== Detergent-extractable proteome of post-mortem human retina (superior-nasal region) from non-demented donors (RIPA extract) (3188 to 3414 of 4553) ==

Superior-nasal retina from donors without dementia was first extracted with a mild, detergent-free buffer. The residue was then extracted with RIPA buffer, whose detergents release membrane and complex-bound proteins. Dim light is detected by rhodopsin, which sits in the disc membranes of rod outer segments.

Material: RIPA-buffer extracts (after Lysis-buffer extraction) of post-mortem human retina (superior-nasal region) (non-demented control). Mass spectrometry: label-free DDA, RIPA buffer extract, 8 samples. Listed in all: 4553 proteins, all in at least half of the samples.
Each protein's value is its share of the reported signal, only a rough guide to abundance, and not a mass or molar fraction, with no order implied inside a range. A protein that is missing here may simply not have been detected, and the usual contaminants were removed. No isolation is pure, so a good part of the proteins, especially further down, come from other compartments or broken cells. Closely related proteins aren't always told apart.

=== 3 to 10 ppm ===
  A0A1B0GUL7 Protein kinase domain-containing protein
  AAAS Aladin | annotated in: nucleus and nuclear pore complex
  ACTN2 Alpha-actinin-2 | annotated in: cytoplasm and myofibril
  ADARB1 Double-stranded RNA-specific editase 1 | annotated in: nucleus and nucleolus
  AMT Aminomethyltransferase, mitochondrial | annotated in: mitochondrion
  ARF5 ADP-ribosylation factor 5 | annotated in: Golgi and cytoplasm
  ARHGEF11 Rho guanine nucleotide exchange factor 11 | annotated in: cytoplasm and membrane
  ARL2BP ADP-ribosylation factor-like protein 2-binding protein | annotated in: cytoplasm and mitochondrion
  ARMC1 Armadillo repeat-containing protein 1 | annotated in: cytoplasm and mitochondrion
  ARPC1B Actin-related protein 2/3 complex subunit 1B | annotated in: cytoplasm and cytoskeleton
  ARPP19 cAMP-regulated phosphoprotein 19 | annotated in: cytoplasm
  ARSA Arylsulfatase A | annotated in: endoplasmic reticulum and lysosome
  ARSD Arylsulfatase D | annotated in: lysosome
  ASMTL Probable bifunctional dTTP/UTP pyrophosphatase/methyltransferase protein
  ATE1 Arginyl-tRNA--protein transferase 1 | annotated in: nucleus and cytoplasm
  BNIP1 Vesicle transport protein SEC20 | annotated in: endoplasmic reticulum and mitochondrion
  BRCC3 Lys-63-specific deubiquitinase BRCC36 | annotated in: nucleus and cytoplasm
  C1orf52 UPF0690 protein C1orf52
  CABP4 Calcium-binding protein 4 | annotated in: cytoplasm and presynapse
  CAMK2B Calcium/calmodulin-dependent protein kinase type II subunit beta | annotated in: cytoplasm and cytoskeleton
  CAMK2G Calcium/calmodulin-dependent protein kinase type II subunit gamma | annotated in: sarcoplasmic reticulum membrane
  CAMSAP2 Calmodulin-regulated spectrin-associated protein 2 | annotated in: cytoplasm and cytoskeleton
  CARHSP1 Calcium-regulated heat-stable protein 1 | annotated in: cytoplasm and p-body
  CARMIL1 F-actin-uncapping protein LRRC16A | annotated in: cytoplasm and cytoskeleton
  CBR3 Carbonyl reductase [NADPH] 3 | annotated in: cytoplasm
  CBX5 Chromobox protein homolog 5 | annotated in: nucleus and chromosome
  CCDC92 Coiled-coil domain-containing protein 92 | annotated in: cytoplasm and cytoskeleton
  CD74 HLA class II histocompatibility antigen gamma chain | annotated in: cell membrane and endoplasmic reticulum
  CDC42BPB Serine/threonine-protein kinase MRCK beta | annotated in: cytoplasm and cell membrane
  CEP170B Centrosomal protein of 170 kDa protein B | annotated in: cytoplasm and cytoskeleton
  CFAP20 Cilia- and flagella-associated protein 20 | annotated in: nucleus and cytoplasm
  CFHR1 Complement factor H-related protein 1 | annotated in: secreted
  CHID1 Chitinase domain-containing protein 1 | annotated in: secreted and lysosome
  CIAPIN1 Anamorsin | annotated in: cytoplasm and nucleus
  CLDN11 Claudin-11 | annotated in: cell junction and tight junction
  CLPP ATP-dependent Clp protease proteolytic subunit, mitochondrial | annotated in: mitochondrion
  CMC1 COX assembly mitochondrial protein homolog | annotated in: mitochondrion
  CNOT9 CCR4-NOT transcription complex subunit 9 | annotated in: nucleus and cytoplasm
  COL4A3 Collagen alpha-3(IV) chain | annotated in: secreted and extracellular space
  COMMD8 COMM domain-containing protein 8 | annotated in: cytoplasm and nucleus
  COPS9 COP9 signalosome complex subunit 9 | annotated in: nucleus and cytoplasm
  COX7A1 Cytochrome c oxidase subunit 7A1, mitochondrial | annotated in: mitochondrion
  CPA6 Carboxypeptidase A6 | annotated in: secreted and extracellular space
  CRYGC Gamma-crystallin C
  CYBC1 Cytochrome b-245 chaperone 1 | annotated in: endoplasmic reticulum
  CYGB Cytoglobin | annotated in: cytoplasm and nucleus
  DCAKD Dephospho-CoA kinase domain-containing protein
  DCPS m7GpppX diphosphatase | annotated in: cytoplasm and nucleus
  DES Desmin | annotated in: cytoplasm and myofibril
  DNAJB4 DnaJ homolog subfamily B member 4 | annotated in: cytoplasm and cell membrane
  DPM1 Dolichol-phosphate mannosyltransferase subunit 1 | annotated in: endoplasmic reticulum
  DSG2 Desmoglein-2 | annotated in: cell membrane and cell junction
  ECE1 Endothelin-converting enzyme 1 | annotated in: cell membrane
  EFR3A Protein EFR3 homolog A | annotated in: cell membrane and cytoplasm
  EHD2 EH domain-containing protein 2 | annotated in: cell membrane and membrane
  EIF2S2 Eukaryotic translation initiation factor 2 subunit 2 | annotated in: cytoplasm and cytosol
  ENTPD3 Ectonucleoside triphosphate diphosphohydrolase 3 | annotated in: cell membrane
  EPDR1 Mammalian ependymin-related protein 1 | annotated in: lysosome and secreted
  ETF1 Eukaryotic peptide chain release factor subunit 1 | annotated in: cytoplasm
  FAM50A Protein FAM50A | annotated in: nucleus
  FAS Tumor necrosis factor receptor superfamily member 6 | annotated in: cell membrane and membrane raft
  FDX2 Ferredoxin-2, mitochondrial | annotated in: mitochondrion
  FGGY FGGY carbohydrate kinase domain-containing protein
  FMNL2 Formin-like protein 2 | annotated in: cytoplasm
  FYCO1 FYVE and coiled-coil domain-containing protein 1 | annotated in: cytoplasmic vesicle and autophagosome
  FZD5 Frizzled-5 | annotated in: cell membrane and Golgi
  GAB1 GRB2-associated-binding protein 1
  GABBR2 Gamma-aminobutyric acid type B receptor subunit 2 | annotated in: cell membrane and postsynaptic cell membrane
  GBF1 Golgi-specific brefeldin A-resistance guanine nucleotide exchange factor 1 | annotated in: Golgi and endoplasmic reticulum
  GCDH Glutaryl-CoA dehydrogenase, mitochondrial | annotated in: mitochondrion
  GLDC Glycine dehydrogenase (decarboxylating), mitochondrial | annotated in: mitochondrion
  GLOD5 Glyoxalase domain-containing protein 5
  GNL1 Guanine nucleotide-binding protein-like 1
  GPRC5B G-protein coupled receptor family C group 5 member B | annotated in: cell membrane and cytoplasmic vesicle membrane
  GRIA2 Glutamate receptor 2 | annotated in: cell membrane and postsynaptic cell membrane
  GRIA4 Glutamate receptor 4 | annotated in: cell membrane and postsynaptic cell membrane
  GSTT1 Glutathione S-transferase theta-1 | annotated in: cytoplasm
  H2AC25 Histone H2A type 3 | annotated in: nucleus and chromosome
  HCLS1 Hematopoietic lineage cell-specific protein | annotated in: membrane and cytoplasm
  HDAC2 Histone deacetylase 2 | annotated in: nucleus and cytoplasm
  HEG1 Protein HEG homolog 1 | annotated in: cell membrane and cell junction
  HEPH Hephaestin | annotated in: basolateral cell membrane
  HIGD1A HIG1 domain family member 1A, mitochondrial | annotated in: mitochondrion
  HLA-C HLA class I histocompatibility antigen, C alpha chain | annotated in: cell membrane and endoplasmic reticulum
  HMG20A High mobility group protein 20A | annotated in: nucleus
  HPD 4-hydroxyphenylpyruvate dioxygenase | annotated in: cytoplasm and endoplasmic reticulum
  HSPA1L Heat shock 70 kDa protein 1-like
  IGF1R Insulin-like growth factor 1 receptor | annotated in: cell membrane
  IGKV3-7 Probable non-functional immunoglobulin kappa variable 3-7 | annotated in: secreted and cell membrane
  IK Protein Red | annotated in: nucleus and nucleoplasm
  IQGAP2 Ras GTPase-activating-like protein IQGAP2
  IQSEC3 IQ motif and SEC7 domain-containing protein 3 | annotated in: cytoplasm and postsynaptic density
  IRAG2 Inositol 1,4,5-triphosphate receptor associated 2 | annotated in: cytoplasm and endoplasmic reticulum
  ITPKB Inositol-trisphosphate 3-kinase B | annotated in: cytoplasm and cytoskeleton
  ITSN2 Intersectin-2 | annotated in: cytoplasm
  KHDRBS2 KH domain-containing, RNA-binding, signal transduction-associated protein 2 | annotated in: nucleus
  KIAA2013 Uncharacterized protein KIAA2013 | annotated in: membrane
  KRAS GTPase KRas | annotated in: cell membrane and endomembrane system
  L3HYPDH Trans-3-hydroxy-L-proline dehydratase
  LACTB Serine beta-lactamase-like protein LACTB, mitochondrial | annotated in: mitochondrion
  LCMT1 Leucine carboxyl methyltransferase 1
  LEMD3 Inner nuclear membrane protein Man1 | annotated in: nucleus
  LMBRD1 Lysosomal cobalamin transport escort protein LMBD1 | annotated in: endoplasmic reticulum and lysosome
  LMO7 LIM domain only protein 7
  LRIG1 Leucine-rich repeats and immunoglobulin-like domains protein 1 | annotated in: cell membrane
  LRIT2 Leucine-rich repeat, immunoglobulin-like domain and transmembrane domain-containing protein 2 | annotated in: membrane
  LRRC20 Leucine-rich repeat-containing protein 20
  LRRC8A Volume-regulated anion channel subunit LRRC8A | annotated in: cell membrane and lysosome
  LSM14A Protein LSM14 homolog A | annotated in: cytoplasm and p-body
  LUC7L2 Putative RNA-binding protein Luc7-like 2 | annotated in: nucleus and nucleoplasm
  LUC7L3 Luc7-like protein 3 | annotated in: nucleus
  MAIP1 m-AAA protease-interacting protein 1, mitochondrial | annotated in: mitochondrion
  MAN1A2 Mannosyl-oligosaccharide 1,2-alpha-mannosidase IB | annotated in: Golgi
  MAN2B1 Lysosomal alpha-mannosidase | annotated in: lysosome
  MAST3 Microtubule-associated serine/threonine-protein kinase 3 | annotated in: cytoplasm
  MCEE Methylmalonyl-CoA epimerase, mitochondrial | annotated in: mitochondrion
  MDP1 Magnesium-dependent phosphatase 1
  METTL26 Methyltransferase-like 26
  MIA2 Melanoma inhibitory activity protein 2 | annotated in: endoplasmic reticulum
  MICAL3 [F-actin]-monooxygenase MICAL3 | annotated in: cytoplasm and cell cortex
  MMUT Methylmalonyl-CoA mutase, mitochondrial | annotated in: mitochondrion and cytoplasm
  MOB1B MOB kinase activator 1B | annotated in: cytoplasm and nucleus
  MOG Myelin-oligodendrocyte glycoprotein | annotated in: cell membrane
  MRAS Ras-related protein M-Ras | annotated in: cell membrane
  MRI1 Methylthioribose-1-phosphate isomerase | annotated in: nucleus and cytoplasm
  MSMO1 Methylsterol monooxygenase 1 | annotated in: endoplasmic reticulum
  MTSS2 Protein MTSS 2 | annotated in: cytoplasm and cell projection
  MTURN Maturin | annotated in: cytoplasm
  MVD Diphosphomevalonate decarboxylase | annotated in: cytoplasm
  MYL4 Myosin light chain 4
  NAA30 N-alpha-acetyltransferase 30 | annotated in: cytoplasm and nucleus
  NACAD NAC-alpha domain-containing protein 1 | annotated in: cytoplasm and nucleus
  NARS2 Asparaginyl-tRNA synthetase | annotated in: mitochondrion
  NHLRC2 NHL repeat-containing protein 2 | annotated in: cytoplasm and cytosol
  NIPSNAP3A Protein NipSnap homolog 3A | annotated in: cytoplasm and cytosol
  NRGN Neurogranin
  NT5DC1 5'-nucleotidase domain-containing protein 1
  NT5DC3 5'-nucleotidase domain-containing protein 3
  NTRK2 BDNF/NT-3 growth factors receptor | annotated in: cell membrane and endosome membrane
  NUDT16L1 Tudor-interacting repair regulator protein | annotated in: nucleus
  NUP35 Nucleoporin NUP35 | annotated in: nucleus and nuclear pore complex
  PAM Peptidyl-glycine alpha-amidating monooxygenase | annotated in: cytoplasmic vesicle and secretory vesicle membrane
  PDGFRB Platelet-derived growth factor receptor beta | annotated in: cell membrane and cytoplasmic vesicle
  PDK3 [Pyruvate dehydrogenase (acetyl-transferring)] kinase isozyme 3, mitochondrial | annotated in: mitochondrion
  PDZD11 PDZ domain-containing protein 11 | annotated in: secreted and cytoplasm
  PEX11B Peroxisomal membrane protein 11B | annotated in: peroxisome
  PHLDB1 Pleckstrin homology-like domain family B member 1
  PIGO GPI ethanolamine phosphate transferase 3, catalytic subunit | annotated in: endoplasmic reticulum
  PIK3IP1 Phosphoinositide-3-kinase-interacting protein 1 | annotated in: cell membrane
  PKIA cAMP-dependent protein kinase inhibitor alpha
  PKLR Pyruvate kinase PKLR
  PLBD2 Putative phospholipase B-like 2 | annotated in: lysosome
  PLRG1 Pleiotropic regulator 1 | annotated in: nucleus
  PPCS Phosphopantothenate--cysteine ligase
  PPP1CC Serine/threonine-protein phosphatase PP1-gamma catalytic subunit | annotated in: cytoplasm and nucleus
  PPP1R9A Neurabin-1 | annotated in: cytoplasm and cytoskeleton
  PPP1R9B Neurabin-2 | annotated in: cytoplasm and cytoskeleton
  PPP6R3 Serine/threonine-protein phosphatase 6 regulatory subunit 3 | annotated in: cytoplasm and nucleus
  PRTN3 Myeloblastin | annotated in: cytoplasmic granule and secreted
  PTK2 Focal adhesion kinase 1 | annotated in: cell junction and focal adhesion
  PTP4A2 Protein tyrosine phosphatase type IVA 2 | annotated in: cell membrane and early endosome
  PTPRD Receptor-type tyrosine-protein phosphatase delta | annotated in: membrane
  PTPRS Receptor-type tyrosine-protein phosphatase S | annotated in: cell membrane and cell projection
  PXN Paxillin | annotated in: cytoplasm and cytoskeleton
  RALBP1 RalA-binding protein 1 | annotated in: cell membrane and cytoplasm
  REPS2 RalBP1-associated Eps domain-containing protein 2 | annotated in: cytoplasm
  RETREG2 Reticulophagy regulator 2 | annotated in: endoplasmic reticulum
  RETREG3 Reticulophagy regulator 3 | annotated in: endoplasmic reticulum
  RHOG Rho-related GTP-binding protein RhoG | annotated in: cell membrane
  RPL17 Large ribosomal subunit protein uL22 | annotated in: cytoplasm
  RPL35A Large ribosomal subunit protein eL33 | annotated in: cytoplasm
  RPS24 Small ribosomal subunit protein eS24 | annotated in: cytoplasm and nucleus
  RPS26 Small ribosomal subunit protein eS26 | annotated in: cytoplasm and cytosol
  RPS27A Ubiquitin-ribosomal protein eS31 fusion protein | annotated in: cytoplasm and nucleus
  RSU1 Ras suppressor protein 1
  RTBDN Retbindin | annotated in: secreted and extracellular space
  RTN4RL2 Reticulon-4 receptor-like 2 | annotated in: cell membrane and membrane raft
  SAA2 Serum amyloid A-2 protein | annotated in: secreted
  SAMHD1 Deoxynucleoside triphosphate triphosphohydrolase SAMHD1 | annotated in: nucleus and chromosome
  SART3 Spliceosome associated factor 3, U4/U6 recycling protein | annotated in: nucleus and nucleoplasm
  SCAMP2 Secretory carrier-associated membrane protein 2 | annotated in: Golgi and recycling endosome membrane
  SCD5 Stearoyl-CoA desaturase 5 | annotated in: endoplasmic reticulum
  SDHAF2 Succinate dehydrogenase assembly factor 2, mitochondrial | annotated in: mitochondrion
  SDHD Succinate dehydrogenase [ubiquinone] cytochrome b small subunit, mitochondrial | annotated in: mitochondrion
  SEC63 Translocation protein SEC63 homolog | annotated in: endoplasmic reticulum
  SELENOM Selenoprotein M | annotated in: cytoplasm and perinuclear region
  SGSH N-sulphoglucosamine sulphohydrolase | annotated in: lysosome
  SHANK1 SH3 and multiple ankyrin repeat domains protein 1 | annotated in: cytoplasm and postsynaptic density
  SLC16A8 Monocarboxylate transporter 3 | annotated in: basolateral cell membrane
  SLC35B2 Adenosine 3'-phospho 5'-phosphosulfate transporter 1 | annotated in: Golgi
  SLC39A14 Metal cation symporter ZIP14 | annotated in: cell membrane and apical cell membrane
  SLC9A1 Sodium/hydrogen exchanger 1 | annotated in: cell membrane and basolateral cell membrane
  SMTN Smoothelin | annotated in: cytoplasm and cytoskeleton
  SNX15 Sorting nexin-15 | annotated in: cytoplasm and membrane
  SNX6 Sorting nexin-6 | annotated in: early endosome and early endosome membrane
  SPG7 Mitochondrial inner membrane m-AAA protease component paraplegin | annotated in: mitochondrion
  SPHKAP A-kinase anchor protein SPHKAP | annotated in: cytoplasm
  SPP2 Secreted phosphoprotein 24 | annotated in: secreted
  SRGAP2 SLIT-ROBO Rho GTPase-activating protein 2 | annotated in: cell membrane and cell projection
  SSU72 RNA polymerase II subunit A C-terminal domain phosphatase SSU72 | annotated in: nucleus and cytoplasm
  STAG1 Cohesin subunit SA-1 | annotated in: nucleus and chromosome
  STAM2 Signal transducing adapter molecule 2 | annotated in: cytoplasm and early endosome membrane
  SYN3 Synapsin-3 | annotated in: cytoplasmic vesicle and secretory vesicle
  TACC2 Transforming acidic coiled-coil-containing protein 2 | annotated in: cytoplasm and nucleus
  TAMM41 Phosphatidate cytidylyltransferase, mitochondrial | annotated in: mitochondrion
  TCEAL2 Transcription elongation factor A protein-like 2 | annotated in: nucleus
  TEX264 Testis-expressed protein 264 | annotated in: endoplasmic reticulum and cytoplasmic vesicle
  TIMM29 Mitochondrial import inner membrane translocase subunit Tim29 | annotated in: mitochondrion
  TMEM120A Transmembrane protein 120A | annotated in: cell membrane and nucleus
  TMEM160 Transmembrane protein 160 | annotated in: mitochondrion
  TOR1A Torsin-1A | annotated in: endoplasmic reticulum and nucleus
  TRMT5 tRNA (guanine(37)-N(1))-methyltransferase | annotated in: mitochondrion and nucleus
  TUSC3 Dolichyl-diphosphooligosaccharide--protein glycosyltransferase subunit TUSC3 | annotated in: endoplasmic reticulum
  UBFD1 Ubiquitin domain-containing protein UBFD1
  UCHL3 Ubiquitin carboxyl-terminal hydrolase isozyme L3 | annotated in: cytoplasm
  UFL1 E3 UFM1-protein ligase 1 | annotated in: endoplasmic reticulum and cytoplasm
  UFSP2 Ufm1-specific protease 2 | annotated in: endoplasmic reticulum and cytoplasm
  VAMP1 Vesicle-associated membrane protein 1 | annotated in: cytoplasmic vesicle and secretory vesicle
  VAMP3 Vesicle-associated membrane protein 3 | annotated in: early endosome membrane and recycling endosome membrane
  VLDLR Very low-density lipoprotein receptor | annotated in: cell membrane and membrane
  VMA22 Vacuolar ATPase assembly protein VMA22 | annotated in: endosome and lysosome
  WDR37 WD repeat-containing protein 37 | annotated in: cytoplasm and nucleus
  YES1 Tyrosine-protein kinase Yes | annotated in: cell membrane and cytoplasm
  YIPF6 Protein YIPF6 | annotated in: Golgi
  ZC3H4 Zinc finger CCCH domain-containing protein 4 | annotated in: chromosome
  ZDHHC5 Palmitoyltransferase ZDHHC5 | annotated in: cell membrane and synapse
  ZFPL1 Zinc finger protein-like 1 | annotated in: Golgi